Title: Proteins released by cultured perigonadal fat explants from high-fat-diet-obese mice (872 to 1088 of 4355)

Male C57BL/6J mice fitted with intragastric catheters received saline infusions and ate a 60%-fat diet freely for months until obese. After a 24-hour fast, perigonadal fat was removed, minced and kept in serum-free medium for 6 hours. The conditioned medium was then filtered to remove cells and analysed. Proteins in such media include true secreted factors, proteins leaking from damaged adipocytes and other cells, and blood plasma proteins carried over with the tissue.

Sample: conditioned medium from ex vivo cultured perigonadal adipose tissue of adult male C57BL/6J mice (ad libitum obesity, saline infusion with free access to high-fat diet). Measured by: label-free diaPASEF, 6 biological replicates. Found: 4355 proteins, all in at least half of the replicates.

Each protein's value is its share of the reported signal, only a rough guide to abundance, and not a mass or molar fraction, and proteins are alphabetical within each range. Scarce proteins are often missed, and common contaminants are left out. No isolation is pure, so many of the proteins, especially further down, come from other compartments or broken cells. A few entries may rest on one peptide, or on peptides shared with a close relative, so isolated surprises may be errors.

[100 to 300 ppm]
Gene name,Accession,Name,Known location
Abhd5,Q9DBL9,1-acylglycerol-3-phosphate O-acyltransferase ABHD5,cytoplasm and lipid droplet
Abracl,Q4KML4,Costars family protein ABRACL,
Acaca,Q5SWU9,Acetyl-CoA carboxylase 1,cytoplasm and cytosol
Acad10,Q8K370,Acyl-CoA dehydrogenase family member 10,
Acat1,Q8QZT1,"Acetyl-CoA acetyltransferase, mitochondrial",mitochondrion
Acox1,Q9R0H0,Peroxisomal acyl-coenzyme A oxidase 1,peroxisome
Adamts4,Q8BNJ2,A disintegrin and metalloproteinase with thrombospondin motifs 4,secreted and extracellular space
Adissp,Q9D1K7,Adipose-secreted signaling protein,secreted
Aimp1,P31230,Aminoacyl tRNA synthase complex-interacting multifunctional protein 1,nucleus and cytoplasm
Akr1c13,Q8VC28,Aldo-keto reductase family 1 member C13,
Aldh9a1,Q9JLJ2,4-trimethylaminobutyraldehyde dehydrogenase,cytoplasm and cytosol
Alyref,O08583,THO complex subunit 4,nucleus and cytoplasm
Anxa1,P10107,Annexin A1,nucleus and cytoplasm
Anxa5,P48036,Annexin A5,
Ap2s1,P62743,AP-2 complex subunit sigma,cell membrane and membrane
Apeh,Q8R146,Acylamino-acid-releasing enzyme,cytoplasm
Aplp1,Q03157,Amyloid beta precursor like protein 1,cell membrane and cytoplasm
Apoc1,P34928,Apolipoprotein C-I,secreted
Arf4,P61750,ADP-ribosylation factor 4,Golgi and membrane
Arpc2,Q9CVB6,Actin-related protein 2/3 complex subunit 2,cytoplasm and cytoskeleton
Arpc5l,Q9D898,Actin-related protein 2/3 complex subunit 5-like protein,cytoplasm and cytoskeleton
Aspa,Q8R3P0,Aspartoacylase,cytoplasm and nucleus
Asrgl1,Q8C0M9,Isoaspartyl peptidase/L-asparaginase,cytoplasm
Atic,Q9CWJ9,Bifunctional purine biosynthesis protein ATIC,cytoplasm and cytosol
Atp5f1d,Q9D3D9,"ATP synthase F(1) complex subunit delta, mitochondrial",mitochondrion
Atp6v1b2,P62814,"V-type proton ATPase subunit B, brain isoform",apical cell membrane and melanosome
Atp6v1e1,P50518,V-type proton ATPase subunit E 1,apical cell membrane and cytoplasmic vesicle
Bag1,Q60739,BAG family molecular chaperone regulator 1,nucleus and cytoplasm
Bag3,Q9JLV1,BAG family molecular chaperone regulator 3,nucleus and cytoplasm
Banf1,O54962,Barrier-to-autointegration factor,nucleus and chromosome
Bin1,O08539,Myc box-dependent-interacting protein 1,nucleus and cytoplasm
Blvrb,Q923D2,Flavin reductase (NADPH),cytoplasm
Bsg,P18572,Basigin,cell membrane and photoreceptor inner segment
C8b,Q8BH35,Complement component C8 beta chain,secreted and target cell membrane
C8g,Q8VCG4,Complement component C8 gamma chain,secreted and target cell membrane
Cab39,Q06138,Calcium-binding protein 39,cytoplasm
Calu,O35887,Calumenin,endoplasmic reticulum and Golgi
Cct4,P80315,T-complex protein 1 subunit delta,cytoplasm and melanosome
Cd36,Q08857,Platelet glycoprotein 4,cell membrane and apical cell membrane
Cd93,O89103,Complement component C1q receptor,cell membrane
Chp1,P61022,Calcineurin B homologous protein 1,nucleus and cytoplasm
Clic1,Q9Z1Q5,Chloride intracellular channel protein 1,nucleus and cytoplasm
Cnpy2,Q9QXT0,Protein canopy homolog 2,endoplasmic reticulum
Coasy,Q9DBL7,Bifunctional coenzyme A synthase,cytoplasm and mitochondrion
Cops7a,Q9CZ04,COP9 signalosome complex subunit 7a,cytoplasm and nucleus
Coro1c,Q9WUM4,Coronin-1C,cell membrane and cell projection
Cpn2,Q9DBB9,Carboxypeptidase N subunit 2,secreted
Cryl1,Q99KP3,Lambda-crystallin homolog,cytoplasm
Cth,Q8VCN5,Cystathionine gamma-lyase,cytoplasm
Cyfip1,Q7TMB8,Cytoplasmic FMR1-interacting protein 1,cytoplasm and perinuclear region
Dars1,Q922B2,"Aspartate--tRNA ligase, cytoplasmic",cytoplasm
Ddah1,Q9CWS0,"N(G),N(G)-dimethylarginine dimethylaminohydrolase 1",
Ddhd2,Q80Y98,Triacylglycerol hydrolase DDHD2,cytoplasm and cytosol
Denr,Q9CQJ6,Density-regulated protein,cytoplasm
Dera,Q91YP3,Deoxyribose-phosphate aldolase,cytoplasm and cytoplasmic granule
Dlst,Q9D2G2,"Dihydrolipoyllysine-residue succinyltransferase component of 2-oxoglutarate dehydrogenase complex, mitochondrial",mitochondrion and nucleus
Dmd,P11531,Dystrophin,cell membrane and sarcolemma
Dnm2,P39054,Dynamin-2,cytoplasm and cytoskeleton
Dusp3,Q9D7X3,Dual specificity protein phosphatase 3,nucleus and cytoplasm
Dync1h1,Q9JHU4,Cytoplasmic dynein 1 heavy chain 1,cytoplasm and cytoskeleton
Dynlrb1,P62627,Dynein light chain roadblock-type 1,cytoplasm and cytoskeleton
Ecm1,Q61508,Extracellular matrix protein 1,secreted and extracellular space
Eepd1,Q3TGW2,Endonuclease/exonuclease/phosphatase family domain-containing protein 1,
Eif2a,Q8BJW6,Eukaryotic translation initiation factor 2A,
Eif2s3y,Q9Z0N2,"Eukaryotic translation initiation factor 2 subunit 3, Y-linked",
Eif3b,Q8JZQ9,Eukaryotic translation initiation factor 3 subunit B,cytoplasm and stress granule
Eif3e,P60229,Eukaryotic translation initiation factor 3 subunit E,cytoplasm and nucleus
Eif3g,Q9Z1D1,Eukaryotic translation initiation factor 3 subunit G,cytoplasm and nucleus
Eif3l,Q8QZY1,Eukaryotic translation initiation factor 3 subunit L,cytoplasm
Eif4g1,Q6NZJ6,Eukaryotic translation initiation factor 4 gamma 1,cytoplasm and nucleus
Eml2,Q7TNG5,Echinoderm microtubule-associated protein-like 2,cytoplasm and cytoskeleton
Eprs1,Q8CGC7,Bifunctional glutamate/proline--tRNA ligase,cytoplasm and cytosol
Etfa,Q99LC5,"Electron transfer flavoprotein subunit alpha, mitochondrial",mitochondrion
Fdx1,P46656,"Adrenodoxin, mitochondrial",mitochondrion
Fermt3,Q8K1B8,Fermitin family homolog 3,cell projection and podosome
Fhl3,Q9R059,Four and a half LIM domains protein 3,nucleus and cytoplasm
Fkbp4,P30416,Peptidyl-prolyl cis-trans isomerase FKBP4,cytoplasm and cytosol
Fus,P56959,RNA-binding protein FUS,nucleus
Gabarapl1,Q8R3R8,Gamma-aminobutyric acid receptor-associated protein-like 1,cytoplasmic vesicle and autophagosome
Gcsh,Q91WK5,"Glycine cleavage system H protein, mitochondrial",mitochondrion
Ghr,P16882,Growth hormone receptor,cell membrane and secreted
Gna11,P21278,Guanine nucleotide-binding protein subunit alpha-11,cell membrane and cytoplasm
Gnas,P63094,Guanine nucleotide-binding protein G(s) subunit alpha isoforms short,cell membrane
Gnpda1,O88958,Glucosamine-6-phosphate deaminase 1,cytoplasm
Gphn,Q8BUV3,Gephyrin,postsynaptic cell membrane and cell membrane
Gpx4,O70325,Phospholipid hydroperoxide glutathione peroxidase GPX4,mitochondrion and cytoplasm
Grpel1,Q99LP6,"GrpE protein homolog 1, mitochondrial",mitochondrion
Gss,P51855,Glutathione synthetase,
Gyg1,Q9R062,Glycogenin-1,cytoplasm and nucleus
Hadhb,Q99JY0,"Trifunctional enzyme subunit beta, mitochondrial",mitochondrion and endoplasmic reticulum
Hint1,P70349,Adenosine 5'-monophosphoramidase HINT1,cytoplasm and nucleus
Hnrnpa3,Q8BG05,Heterogeneous nuclear ribonucleoprotein A3,nucleus
Hnrnpf,Q9Z2X1,Heterogeneous nuclear ribonucleoprotein F,nucleus and nucleoplasm
Hnrnph1,O35737,Heterogeneous nuclear ribonucleoprotein H,nucleus and nucleoplasm
Hspa9,P38647,"Stress-70 protein, mitochondrial",mitochondrion and nucleus
Htatsf1,Q8BGC0,17S U2 SnRNP complex component HTATSF1,nucleus and chromosome
Htra2,Q9JIY5,"Serine protease HTRA2, mitochondrial",mitochondrion
Ide,Q9JHR7,Insulin-degrading enzyme,cytoplasm and cytosol
Igfbp4,P47879,Insulin-like growth factor-binding protein 4,secreted
Igfbp6,P47880,Insulin-like growth factor-binding protein 6,secreted
Il6,P08505,Interleukin-6,secreted
Isoc2a,P85094,Isochorismatase domain-containing protein 2A,cytoplasm and nucleus
Itpa,Q9D892,Inosine triphosphate pyrophosphatase,cytoplasm
Jchain,P01592,Immunoglobulin J chain,secreted
Kars1,Q99MN1,Lysine--tRNA ligase,cytoplasm and cytosol
Krt7,Q9DCV7,"Keratin, type II cytoskeletal 7",
Krt8,P11679,"Keratin, type II cytoskeletal 8",cytoplasm and nucleus
Lamtor4,Q8CF66,Ragulator complex protein LAMTOR4,lysosome
Lancl1,O89112,Glutathione S-transferase LANCL1,cytoplasm and cell membrane
Lims1,Q99JW4,LIM and senescent cell antigen-like-containing domain protein 1,cell junction and focal adhesion
Lrrn4,P59383,Leucine-rich repeat neuronal protein 4,membrane
Lsm8,Q6ZWM4,U6 snRNA-associated Sm-like protein LSm8,nucleus
Ltbp4,Q8K4G1,Latent-transforming growth factor beta-binding protein 4,secreted and extracellular space
Lxn,P70202,Latexin,cytoplasm
Map1lc3b,Q9CQV6,Microtubule-associated protein 1 light chain 3 beta,cytoplasmic vesicle and autophagosome membrane
Mapk3,Q63844,Mitogen-activated protein kinase 3,cytoplasm and nucleus
Mapk9,Q9WTU6,Mitogen-activated protein kinase 9,cytoplasm and nucleus
Mccc2,Q3ULD5,"Methylcrotonoyl-CoA carboxylase beta chain, mitochondrial",mitochondrion
Mcts1,Q9DB27,Malignant T-cell-amplified sequence 1,cytoplasm
Me2,Q99KE1,"NAD-dependent malic enzyme, mitochondrial",mitochondrion
Mocs2,Q9Z224,Molybdopterin synthase sulfur carrier subunit,cytoplasm and cytosol
Myg1,Q9JK81,MYG1 exonuclease,nucleus and nucleoplasm
Mylk,Q6PDN3,"Myosin light chain kinase, smooth muscle",cytoplasm and cell projection
Nans,Q99J77,N-acetylneuraminate-9-phosphate synthase,cytoplasm
Ndufv3,Q8BK30,"NADH dehydrogenase [ubiquinone] flavoprotein 3, mitochondrial",mitochondrion
Negr1,Q80Z24,Neuronal growth regulator 1,cell membrane
Nqo2,Q9JI75,Ribosyldihydronicotinamide dehydrogenase [quinone],cytoplasm
Nt5c,Q9JM14,"5'(3')-deoxyribonucleotidase, cytosolic type",cytoplasm
Nudc,O35685,Nuclear migration protein nudC,cytoplasm and cytoskeleton
Nudt6,Q8CH40,Nucleoside diphosphate-linked moiety X motif 6,cytoplasm and nucleus
Ogdh,Q60597,2-oxoglutarate dehydrogenase complex component E1,mitochondrion and nucleus
Osbp,Q3B7Z2,Oxysterol-binding protein 1,cytoplasm and cytosol
P01630,P01630,Ig kappa chain V-II region 7S34.1,
P01634,P01634,Ig kappa chain V-V region MOPC 21,
P01654,P01654,Ig kappa chain V-III region PC 2880/PC 1229,
P01741,P01741,Ig heavy chain V region,
P01750,P01750,Ig heavy chain V region 102,
P18524,P18524,Ig heavy chain V region RF,
P18527,P18527,Ig heavy chain V region 914,
Pabpn1,Q8CCS6,Polyadenylate-binding protein 2,cytoplasm and nucleus
Paics,Q9DCL9,Bifunctional phosphoribosylaminoimidazole carboxylase/phosphoribosylaminoimidazole succinocarboxamide synthetase,
Pakap,O54931,PALM2-AKAP2 fusion protein,apical cell membrane
Pcolce,Q61398,Procollagen C-endopeptidase enhancer 1,secreted
Pdap1,Q3UHX2,28 kDa heat- and acid-stable phosphoprotein,
Pdlim1,O70400,PDZ and LIM domain protein 1,cytoplasm and cytoskeleton
Pdlim5,Q8CI51,PDZ and LIM domain protein 5,postsynaptic density and presynapse
Pea15,Q62048,Astrocytic phosphoprotein PEA-15,cytoplasm
Pfdn2,O70591,Prefoldin subunit 2,nucleus and cytoplasm
Pglyrp2,Q8VCS0,N-acetylmuramoyl-L-alanine amidase,secreted and membrane
Pgm3,Q9CYR6,Phosphoacetylglucosamine mutase,
Picalm,Q7M6Y3,Phosphatidylinositol-binding clathrin assembly protein,cell membrane and membrane
Plcd1,Q8R3B1,"1-phosphatidylinositol 4,5-bisphosphate phosphodiesterase delta-1",
Plcl1,Q3USB7,Inactive phospholipase C-like protein 1,cytoplasm
Pltp,P55065,Phospholipid transfer protein,secreted and nucleus
Pnpo,Q91XF0,Pyridoxine-5'-phosphate oxidase,
Podn,Q7TQ62,Podocan,secreted and extracellular space
Pon1,P52430,Serum paraoxonase/arylesterase 1,secreted and extracellular space
Ppp1cb,P62141,Serine/threonine-protein phosphatase PP1-beta catalytic subunit,cytoplasm and nucleus
Ppp2r5a,Q6PD03,Serine/threonine-protein phosphatase 2A 56 kDa regulatory subunit alpha isoform,cytoplasm and nucleus
Ppp3ca,P63328,Protein phosphatase 3 catalytic subunit alpha,cytoplasm and cell membrane
Prnp,P04925,Major prion protein,cell membrane and Golgi
Prph,P15331,Peripherin,cytoplasm and cytoskeleton
Psmb3,Q9R1P1,Proteasome subunit beta type-3,cytoplasm and nucleus
Psmb9,P28076,Proteasome subunit beta type-9,cytoplasm and nucleus
Psmc3,O88685,26S proteasome regulatory subunit 6A,cytoplasm and nucleus
Psmd3,P14685,26S proteasome non-ATPase regulatory subunit 3,
Ptbp1,P17225,Polypyrimidine tract-binding protein 1,nucleus
Pvalb,P32848,Parvalbumin alpha,
Q3UPC7,Q3UPC7,Uncharacterized protein KIAA0825 homolog,
Rbm8a,Q9CWZ3,RNA-binding protein 8A,nucleus and cytoplasm
Rgcc,Q9DBX1,Regulator of cell cycle RGCC,cytoplasm and nucleus
Rhoa,Q9QUI0,Transforming protein RhoA,cell membrane and cytoplasm
Rock2,P70336,Rho-associated protein kinase 2,cytoplasm and cell membrane
Rpl19,P84099,Large ribosomal subunit protein eL19,cytoplasm
Rpl23a,P62751,Large ribosomal subunit protein uL23,cytoplasm and nucleus
Rpl27a,P14115,Large ribosomal subunit protein uL15,cytoplasm
Rpl5,P47962,Large ribosomal subunit protein uL18,cytoplasm and nucleus
Rpl6,P47911,Large ribosomal subunit protein eL6,cytoplasm and cytosol
Rps15a,P62245,Small ribosomal subunit protein uS8,cytoplasm and nucleus
Rps19,Q9CZX8,Small ribosomal subunit protein eS19,cytoplasm and nucleus
Rps6ka3,P18654,Ribosomal protein S6 kinase alpha-3,nucleus and cytoplasm
Rps7,P62082,Small ribosomal subunit protein eS7,cytoplasm and cytoskeleton
Rras,P10833,Ras-related protein R-Ras,cell membrane
Rtn3,Q9ES97,Reticulon-3,endoplasmic reticulum and Golgi
Sec16a,E9QAT4,Protein transport protein Sec16A,endoplasmic reticulum and Golgi
Serpina3c,P29621,Serine protease inhibitor A3C,secreted
Serpina6,Q06770,Corticosteroid-binding globulin,secreted
Serpinb8,O08800,Serpin B8,cytoplasm
Serpind1,P49182,Heparin cofactor 2,
Sgcd,P82347,Delta-sarcoglycan,cell membrane and sarcolemma
Sgta,Q8BJU0,Small glutamine-rich tetratricopeptide repeat-containing protein alpha,cytoplasm and nucleus
Sh3glb2,Q8R3V5,Endophilin-B2,cytoplasm
Skp1,Q9WTX5,S-phase kinase-associated protein 1,
Smarcc1,P97496,SWI/SNF complex subunit SMARCC1,nucleus and cytoplasm
Snrpg,P62309,Small nuclear ribonucleoprotein G,cytoplasm and cytosol
Sntb1,Q99L88,Beta-1-syntrophin,cell membrane and sarcolemma
Snx12,O70493,Sorting nexin-12,membrane
Snx3,O70492,Sorting nexin-3,early endosome and cytoplasmic vesicle
Sorbs2,Q3UTJ2,Sorbin and SH3 domain-containing protein 2,cytoplasm and perinuclear region
Sparcl1,P70663,SPARC-like protein 1,secreted and extracellular space
Spr,Q64105,Sepiapterin reductase,cytoplasm
Srsf7,Q8BL97,Serine/arginine-rich splicing factor 7,nucleus and cytoplasm
Sucla2,Q9Z2I9,"Succinate--CoA ligase [ADP-forming] subunit beta, mitochondrial",mitochondrion
Sumo1,P63166,Small ubiquitin-related modifier 1,nucleus and cytoplasm
Tcn2,O88968,Transcobalamin-2,secreted
Tcp1,P11983,T-complex protein 1 subunit alpha,cytoplasm and cytosol
Thop1,Q8C1A5,Thimet oligopeptidase,cytoplasm
Timp1,P12032,Metalloproteinase inhibitor 1,secreted
Tpd52,Q62393,Tumor protein D52,
Tpsb2,P21845,Tryptase beta-2,secreted
Treml1,Q8K558,Trem-like transcript 1 protein,cell membrane and cytoplasm
Tsnax,Q9QZE7,Translin-associated protein X,cytoplasm and perinuclear region
Uap1l1,Q3TW96,UDP-N-acetylhexosamine pyrophosphorylase-like protein 1,
Ube2r2,Q6ZWZ2,Ubiquitin-conjugating enzyme E2 R2,
Ufc1,Q9CR09,Ubiquitin-fold modifier-conjugating enzyme 1,
Yars1,Q91WQ3,"Tyrosine--tRNA ligase, cytoplasmic",cytoplasm and nucleus
Zyx,Q62523,Zyxin,cytoplasm and cytoskeleton